**ABHD16A (Phosphatidylserine lipase ABHD16A) in Bos taurus [Q1JPD2]**

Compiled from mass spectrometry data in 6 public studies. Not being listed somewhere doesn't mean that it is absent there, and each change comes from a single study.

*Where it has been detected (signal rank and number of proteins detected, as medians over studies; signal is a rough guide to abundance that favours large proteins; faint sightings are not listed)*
sperm: no. 610 of 2500 (1 study)
kidney: no. 1100 of 5200 (1 study)
granulosa cells: no. 1400 of 4100 (1 study)
arcuate nucleus: no. 1500 of 4300 (1 study)
anterior pituitary: no. 1700 of 3800 (1 study)
myoblasts: no. 3100 of 4800 (1 study)